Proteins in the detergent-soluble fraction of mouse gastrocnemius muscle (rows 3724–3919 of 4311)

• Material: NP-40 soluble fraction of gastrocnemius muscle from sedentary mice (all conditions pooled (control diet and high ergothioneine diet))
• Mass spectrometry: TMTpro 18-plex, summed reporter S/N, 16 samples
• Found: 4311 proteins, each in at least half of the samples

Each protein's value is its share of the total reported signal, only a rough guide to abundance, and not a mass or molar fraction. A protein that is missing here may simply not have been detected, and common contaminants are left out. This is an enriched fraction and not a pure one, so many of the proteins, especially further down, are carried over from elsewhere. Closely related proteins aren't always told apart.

| rank | gene | protein | share (ppm) | usual location |
| --- | --- | --- | --- | --- |
| 3724 | Nudcd3 | NudC domain-containing protein 3 | 20 |  |
| 3725 | Clgn | Calmegin | 20 | endoplasmic reticulum |
| 3726 | Akap11 | A kinase (PRKA) anchor protein 11 | 20 |  |
| 3727 | Esr1 | Estrogen receptor | 20 | nucleus and cytoplasm |
| 3728 | Gas2l1 | GAS2-like protein 1 | 19 | cytoplasm and cytoskeleton |
| 3729 | Marchf5 | E3 ubiquitin-protein ligase MARCHF5 | 19 | mitochondrion and endoplasmic reticulum |
| 3730 | Cuedc1 | CUE domain-containing protein 1 | 19 |  |
| 3731 | Gtf3c1 | General transcription factor 3C polypeptide 1 | 19 | nucleus |
| 3732 | Ccdc9b | Coiled-coil domain-containing protein 9B | 19 |  |
| 3733 | Clptm1l | Lipid scramblase CLPTM1L | 19 | endoplasmic reticulum |
| 3734 | Cd209d | CD209 antigen-like protein D | 19 | membrane |
| 3735 | Pard3 | Partitioning defective 3 homolog | 19 | cytoplasm and endomembrane system |
| 3736 | Niban2 | Protein Niban 2 | 19 | cytoplasm and cytosol |
| 3737 | Fstl1 | Follistatin-related protein 1 | 19 | secreted |
| 3738 | Asf1a | Histone chaperone ASF1A | 19 | nucleus and chromosome |
| 3739 | Sgce | Epsilon-sarcoglycan | 19 | cell membrane and sarcolemma |
| 3740 | Pi4k2a | Phosphatidylinositol 4-kinase type 2-alpha | 19 | Golgi and membrane raft |
| 3741 | Wipi1 | WD repeat domain phosphoinositide-interacting protein 1 | 19 | Golgi and endosome |
| 3742 | Cask | Peripheral plasma membrane protein CASK | 19 | nucleus and cytoplasm |
| 3743 | Cox20 | Cytochrome c oxidase assembly protein COX20, mitochondrial | 19 | mitochondrion |
| 3744 | Ogfod2 | 2-oxoglutarate and iron-dependent oxygenase domain-containing protein 2 | 19 |  |
| 3745 | Bax | Apoptosis regulator BAX | 19 | mitochondrion and cytoplasm |
| 3746 | Zfyve9 | Zinc finger FYVE domain-containing protein | 19 |  |
| 3747 | Raph1 | Ras association (RalGDS/AF-6) and pleckstrin homology domains 1 | 19 |  |
| 3748 | Rbbp4 | Histone-binding protein RBBP4 | 19 | nucleus and chromosome |
| 3749 | Heatr1 | HEAT repeat-containing 1 | 19 |  |
| 3750 | Ggcx | Vitamin K-dependent gamma-carboxylase | 19 | endoplasmic reticulum |
| 3751 | Gtf3c5 | General transcription factor 3C polypeptide 5 | 19 | nucleus |
| 3752 | Dnajc19 | Mitochondrial import inner membrane translocase subunit TIM14 | 19 | mitochondrion |
| 3753 | Psmg3 | Proteasome assembly chaperone 3 | 19 |  |
| 3754 | Abracl | Costars family protein ABRACL | 19 |  |
| 3755 | Dyrk1a | Dual specificity tyrosine-phosphorylation-regulated kinase 1A | 19 | nucleus |
| 3756 | Rcc1 | Regulator of chromosome condensation | 19 | nucleus and chromosome |
| 3757 | Nucks1 | Nuclear ubiquitous casein and cyclin-dependent kinase substrate 1 | 19 | nucleus and chromosome |
| 3758 | Itgb5 | Integrin beta-5 | 19 | cell membrane |
| 3759 | Trim3 | Tripartite motif-containing protein 3 | 19 | cytoplasm and early endosome |
| 3760 | Rsl1d1 | Ribosomal L1 domain-containing protein 1 | 19 | nucleus and nucleolus |
| 3761 | Surf1 | Surfeit locus protein 1 | 19 | mitochondrion |
| 3762 | Mreg | Melanoregulin | 19 | apical cell membrane and melanosome membrane |
| 3763 | Ecm1 | Extracellular matrix protein 1 | 19 | secreted and extracellular space |
| 3764 | C2 | Complement C2 | 19 | secreted and cell surface |
| 3765 | Alkbh3 | Alpha-ketoglutarate-dependent dioxygenase alkB homolog 3 | 19 | nucleus and cytoplasm |
| 3766 | Zfand1 | AN1-type zinc finger protein 1 | 19 | cytoplasm and stress granule |
| 3767 | Timm29 | Mitochondrial import inner membrane translocase subunit Tim29 | 18 | mitochondrion |
| 3768 | Cradd | Death domain-containing protein CRADD | 18 | cytoplasm and nucleus |
| 3769 | Nipsnap3b | Protein NipSnap homolog 3B | 18 | cytoplasm and cytosol |
| 3770 | Snx32 | Sorting nexin-32 | 18 |  |
| 3771 | Nsdhl | Sterol-4-alpha-carboxylate 3-dehydrogenase, decarboxylating | 18 | endoplasmic reticulum and lipid droplet |
| 3772 | Lgals8 | Galectin-8 | 18 | cytoplasmic vesicle and cytoplasm |
| 3773 | Cyp4b1 | Cytochrome P450 4B1 | 18 | endoplasmic reticulum and microsome membrane |
| 3774 | Washc4 | WASH complex subunit 4 | 18 | early endosome |
| 3775 | Tubgcp3 | Gamma-tubulin complex component 3 | 18 | cytoplasm and cytoskeleton |
| 3776 | Cops7b | COP9 signalosome complex subunit 7b | 18 | cytoplasm and nucleus |
| 3777 | Mre11 | Double-strand break repair protein MRE11 | 18 | nucleus and chromosome |
| 3778 | Rabl3 | Rab-like protein 3 | 18 |  |
| 3779 | Col14a1 | Collagen alpha-1(XIV) chain | 18 |  |
| 3780 | Clec2d | C-type lectin domain family 2 member D | 18 | cell membrane |
| 3781 | Supt6h | Transcription elongation factor SPT6 | 18 | nucleus |
| 3782 | Zfr | Zinc finger RNA-binding protein | 18 | nucleus and cytoplasm |
| 3783 | Nck2 | Cytoplasmic protein NCK2 | 18 | cytoplasm and endoplasmic reticulum |
| 3784 | Wdr12 | Ribosome biogenesis protein WDR12 | 18 | nucleus and nucleolus |
| 3785 | Actr3b | Actin-related protein 3B | 18 | cytoplasm and cytoskeleton |
| 3786 | Atg5 | Autophagy protein 5 | 18 | cytoplasm and preautophagosomal structure membrane |
| 3787 | Mcee | Methylmalonyl-CoA epimerase, mitochondrial | 18 | mitochondrion |
| 3788 | Fem1aa | Protein fem-1 homolog A-A | 18 | mitochondrion and cytoplasm |
| 3789 | Fcsk | L-fucose kinase | 18 |  |
| 3790 | Nubpl | Iron-sulfur cluster transfer protein NUBPL | 18 | mitochondrion |
| 3791 | Sorbs3 | Vinexin | 18 | cell junction and focal adhesion |
| 3792 | Spcs2 | Signal peptidase complex subunit 2 | 18 | endoplasmic reticulum |
| 3793 | Snw1 | SNW domain-containing protein 1 | 18 | nucleus |
| 3794 | Glmn | Glomulin | 18 |  |
| 3795 | Rbm42 | RNA-binding protein 42 | 18 | nucleus and cytoplasm |
| 3796 | Kalrn | Kalirin | 18 | cytoplasm and cytoskeleton |
| 3797 | Srpk3 | SRSF protein kinase 3 | 18 | nucleus and cytoplasm |
| 3798 | Meak7 | MTOR-associated protein MEAK7 | 18 | membrane and cytoplasm |
| 3799 | Retreg3 | Reticulophagy regulator 3 | 18 | endoplasmic reticulum |
| 3800 | Tsr1 | Pre-rRNA-processing protein TSR1 homolog | 18 | nucleus and nucleolus |
| 3801 | Usp8 | Ubiquitin carboxyl-terminal hydrolase 8 | 18 | cytoplasm and nucleus |
| 3802 | Nudt22 | Uridine diphosphate glucose pyrophosphatase NUDT22 | 18 |  |
| 3803 | Adck5 | Uncharacterized aarF domain-containing protein kinase 5 | 18 | membrane |
| 3804 | P33monox | Putative monooxygenase p33MONOX | 18 | cytoplasm |
| 3805 | Phyh | Phytanoyl-CoA dioxygenase, peroxisomal | 18 | peroxisome |
| 3806 | Gm3839 | Glyceraldehyde-3-phosphate dehydrogenase | 18 |  |
| 3807 | Ces1f | Carboxylesterase 1F | 18 | lipid droplet and cytoplasm |
| 3808 | Samd4a | Protein Smaug homolog 1 | 17 | cytoplasm and cell projection |
| 3809 | Slc8a1 | Sodium/calcium exchanger 1 | 17 | cell membrane |
| 3810 | Rnf170 | E3 ubiquitin-protein ligase RNF170 | 17 | endoplasmic reticulum |
| 3811 | Ppp1r37 | Protein phosphatase 1 regulatory subunit 37 | 17 |  |
| 3812 | Klhdc3 | Kelch domain-containing protein 3 | 17 | cytoplasm |
| 3813 | Tor1a | Torsin-1A | 17 | endoplasmic reticulum and nucleus |
| 3814 | Coa3 | Cytochrome c oxidase assembly factor 3 homolog, mitochondrial | 17 | mitochondrion |
| 3815 | Atp6v0d1 | V-type proton ATPase subunit d 1 | 17 | membrane and lysosome |
| 3816 | Saraf | Store-operated calcium entry-associated regulatory factor | 17 | endoplasmic reticulum |
| 3817 | Agps | Alkyldihydroxyacetonephosphate synthase, peroxisomal | 17 | peroxisome |
| 3818 | Agpat5 | 1-acyl-sn-glycerol-3-phosphate acyltransferase epsilon | 17 | endoplasmic reticulum and nucleus |
| 3819 | Nup107 | Nuclear pore complex protein Nup107 | 17 | nucleus and nuclear pore complex |
| 3820 | Trmt11 | tRNA (guanine(10)-N(2))-methyltransferase TRMT11 | 17 | cytoplasm |
| 3821 | Klhl33 | Kelch-like 33 | 17 |  |
| 3822 | Kras | GTPase KRas | 17 | cell membrane and endomembrane system |
| 3823 | Plekhm2 | Pleckstrin homology domain-containing family M member 2 | 17 | cytoplasm and lysosome |
| 3824 | Gpat4 | Glycerol-3-phosphate acyltransferase 4 | 17 | endoplasmic reticulum |
| 3825 | Snx14 | Sorting nexin-14 | 17 | lysosome and late endosome membrane |
| 3826 | Xrn1 | 5'-3' exoribonuclease 1 | 17 | cytoplasm |
| 3827 | Atp6ap1 | V-type proton ATPase subunit S1 | 17 | endoplasmic reticulum and cytoplasmic vesicle |
| 3828 | Gfpt2 | Glutamine--fructose-6-phosphate aminotransferase [isomerizing] 2 | 17 |  |
| 3829 | Trim13 | E3 ubiquitin-protein ligase TRIM13 | 17 | endoplasmic reticulum |
| 3830 | Rab40c | Ras-related protein Rab-40C | 17 | cell membrane and cytoplasm |
| 3831 | Fbxw5 | F-box/WD repeat-containing protein 5 | 17 | cytoplasm |
| 3832 | Jmy | Junction-mediating and -regulatory protein | 17 | nucleus and cytoplasmic vesicle |
| 3833 | Itgam | Integrin alpha-M | 17 | cell membrane and membrane raft |
| 3834 | Bcas1 | Breast carcinoma-amplified sequence 1 homolog | 17 | cytoplasm |
| 3835 | Dad1 | Dolichyl-diphosphooligosaccharide--protein glycosyltransferase subunit DAD1 | 17 | endoplasmic reticulum |
| 3836 | Lrrc30 | Leucine-rich repeat-containing protein 30 | 17 |  |
| 3837 | Smug1 | Single-strand selective monofunctional uracil DNA glycosylase | 17 | nucleus |
| 3838 | Stx17 | Syntaxin-17 | 17 | endoplasmic reticulum and smooth endoplasmic reticulum membrane |
| 3839 | Ncdn | Neurochondrin | 17 | cytoplasm and cytosol |
| 3840 | Dnajc10 | DnaJ homolog subfamily C member 10 | 17 | endoplasmic reticulum |
| 3841 | Carhsp1 | Calcium-regulated heat stable protein 1 | 17 | cytoplasm and p-body |
| 3842 | Pcnt | Pericentrin | 17 | cytoplasm and cytoskeleton |
| 3843 | Papola | Poly(A) polymerase alpha | 17 | nucleus |
| 3844 | Nfib | Nuclear factor 1 B-type | 17 | nucleus |
| 3845 | Uckl1 | Uridine-cytidine kinase-like 1 | 17 | cytoplasm and nucleus |
| 3846 | Eipr1 | EARP and GARP complex-interacting protein 1 | 17 | Golgi |
| 3847 | Obsl1 | Obscurin-like protein 1 | 17 | cytoplasm and perinuclear region |
| 3848 | Kti12 | Protein KTI12 homolog | 17 |  |
| 3849 | Sphk2 | Sphingosine kinase 2 | 17 | lysosome and cytoplasm |
| 3850 | Smu1 | WD40 repeat-containing protein SMU1 | 17 | cytoplasm and nucleus |
| 3851 | Pacs1 | Phosphofurin acidic cluster sorting protein 1 | 17 | Golgi |
| 3852 | Amdhd2 | N-acetylglucosamine-6-phosphate deacetylase | 17 |  |
| 3853 | Cpsf1 | Cleavage and polyadenylation specificity factor subunit 1 | 17 | nucleus and nucleoplasm |
| 3854 | Rabep1 | Rab GTPase-binding effector protein 1 | 17 | cytoplasm and early endosome |
| 3855 | Washc1 | WASH complex subunit 1 | 16 | early endosome membrane and recycling endosome membrane |
| 3856 | Cpd | Carboxypeptidase D | 16 | cell membrane |
| 3857 | Eef1akmt2 | EEF1A lysine methyltransferase 2 | 16 | cytoplasm and nucleus |
| 3858 | Dhx36 | ATP-dependent DNA/RNA helicase DHX36 | 16 | nucleus and cytoplasm |
| 3859 | Smarca4 | SWI/SNF-related matrix-associated actin-dependent regulator of chromatin subfamily A member 4 | 16 | nucleus |
| 3860 | Trmt1 | tRNA (guanine(26)-N(2))-dimethyltransferase | 16 | mitochondrion and nucleus |
| 3861 | Vps29 | Vacuolar protein sorting-associated protein 29 | 16 | cytoplasm and membrane |
| 3862 | Wsb2 | WD repeat and SOCS box-containing protein 2 | 16 |  |
| 3863 | Pcif1 | mRNA (2'-O-methyladenosine-N(6)-)-methyltransferase | 16 | nucleus |
| 3864 | Fam210b | Protein FAM210B, mitochondrial | 16 | mitochondrion |
| 3865 | Gigyf2 | GRB10-interacting GYF protein 2 | 16 |  |
| 3866 | Abcb9 | ABC-type oligopeptide transporter ABCB9 | 16 | lysosome |
| 3867 | Igkv1-133 | Immunoglobulin kappa variable 1-133 | 16 |  |
| 3868 | Metap1d | Methionine aminopeptidase 1D, mitochondrial | 16 | mitochondrion |
| 3869 | Serac1 | Protein SERAC1 | 16 | mitochondrion and endoplasmic reticulum |
| 3870 | Gpx8 | Probable glutathione peroxidase 8 | 16 | membrane |
| 3871 | Man2b2 | Epididymis-specific alpha-mannosidase | 16 | secreted |
| 3872 | Ppp1r21 | Protein phosphatase 1 regulatory subunit 21 | 16 | early endosome |
| 3873 | Pml | Protein PML | 16 | nucleus and nucleoplasm |
| 3874 | Mtmr3 | Phosphatidylinositol-3,5-bisphosphate 3-phosphatase MTMR3 | 16 | cytoplasm and cytosol |
| 3875 | Nhej1 | Non-homologous end-joining factor 1 | 16 | nucleus and chromosome |
| 3876 | Mrps2 | Small ribosomal subunit protein uS2m | 16 | mitochondrion |
| 3877 | Heatr5a | HEAT repeat-containing protein 5A | 16 |  |
| 3878 | Kctd9 | BTB/POZ domain-containing protein KCTD9 | 16 |  |
| 3879 | Hddc2 | 5'-deoxynucleotidase HDDC2 | 16 |  |
| 3880 | Grk2 | Beta-adrenergic receptor kinase 1 | 16 | cytoplasm and cell membrane |
| 3881 | Nfatc1 | Nuclear factor of activated T-cells, cytoplasmic 1 | 16 | cytoplasm and nucleus |
| 3882 | Pnpla2 | Patatin-like phospholipase domain-containing protein 2 | 16 | lipid droplet and cell membrane |
| 3883 | Rnf7 | RING-box protein 2 | 16 | cytoplasm and nucleus |
| 3884 | Ptprg | Receptor-type tyrosine-protein phosphatase gamma | 16 | membrane |
| 3885 | Pgs1 | CDP-diacylglycerol--glycerol-3-phosphate 3-phosphatidyltransferase, mitochondrial | 16 | mitochondrion |
| 3886 | Mettl22 | Methyltransferase-like protein 22 | 16 | nucleus |
| 3887 | Ctdp1 | RNA polymerase II subunit A C-terminal domain phosphatase | 16 | nucleus and cytoplasm |
| 3888 | Tsen2 | tRNA-splicing endonuclease subunit Sen2 | 16 | nucleus and nucleolus |
| 3889 | Smarce1 | SWI/SNF-related matrix-associated actin-dependent regulator of chromatin subfamily E member 1 | 16 | nucleus |
| 3890 | Sos1 | Son of sevenless homolog 1 | 16 |  |
| 3891 | Ewsr1 | RNA-binding protein EWS | 16 | nucleus and cytoplasm |
| 3892 | Enah | Protein enabled homolog | 16 | cytoplasm and cytoskeleton |
| 3893 | Rabgap1l | Rab GTPase-activating protein 1-like | 16 | early endosome and Golgi |
| 3894 | Rab4b | Ras-related protein Rab-4B | 16 | cell membrane and early endosome membrane |
| 3895 | Nol3 | Nucleolar protein 3 | 16 | cytoplasm and mitochondrion |
| 3896 | Pdxdc1 | Pyridoxal-dependent decarboxylase domain-containing protein 1 | 16 |  |
| 3897 | Smarcb1 | SWI/SNF-related matrix-associated actin-dependent regulator of chromatin subfamily B member 1 | 16 | nucleus |
| 3898 | Mrpl53 | Large ribosomal subunit protein mL53 | 16 | mitochondrion |
| 3899 | Rps6ka1 | Ribosomal protein S6 kinase alpha-1 | 16 | nucleus and cytoplasm |
| 3900 | Elp4 | Elongator complex protein 4 | 16 | cytoplasm and nucleus |
| 3901 | Git2 | ARF GTPase-activating protein GIT2 | 16 |  |
| 3902 | Prpf6 | Pre-mRNA-processing factor 6 | 15 | nucleus and nucleoplasm |
| 3903 | Ptrhd1 | Putative peptidyl-tRNA hydrolase PTRHD1 | 15 |  |
| 3904 | Bag5 | BAG family molecular chaperone regulator 5 | 15 |  |
| 3905 | Apba3 | Amyloid-beta A4 precursor protein-binding family A member 3 | 15 | cytoplasm and perinuclear region |
| 3906 | Cox11 | Cytochrome c oxidase assembly protein COX11, mitochondrial | 15 | mitochondrion |
| 3907 | Pex14 | Peroxisomal membrane protein PEX14 | 15 | peroxisome |
| 3908 | C8g | Complement component C8 gamma chain | 15 | secreted and target cell membrane |
| 3909 | Qrich2 | Glutamine-rich protein 2 | 15 | nucleus and cytoplasm |
| 3910 | Sh3bp5l | SH3 domain-binding protein 5-like | 15 |  |
| 3911 | Dpm1 | Dolichol-phosphate mannosyltransferase subunit 1 | 15 | endoplasmic reticulum |
| 3912 | Zfand6 | AN1-type zinc finger protein 6 | 15 | cytoplasm |
| 3913 | Isy1 | Pre-mRNA-splicing factor ISY1 homolog | 15 | nucleus |
| 3914 | Casp12 | Caspase-12 | 15 |  |
| 3915 | Mthfsl | 5-formyltetrahydrofolate cyclo-ligase | 15 |  |
| 3916 | Rela | Transcription factor p65 | 15 | nucleus and cytoplasm |
| 3917 | Arhgap35 | Rho GTPase-activating protein 35 | 15 | cytoplasm and cytoskeleton |
| 3918 | Psmg4 | Proteasome assembly chaperone 4 | 15 |  |
| 3919 | Nup188 | Nucleoporin NUP188 | 15 | nucleus and nuclear pore complex |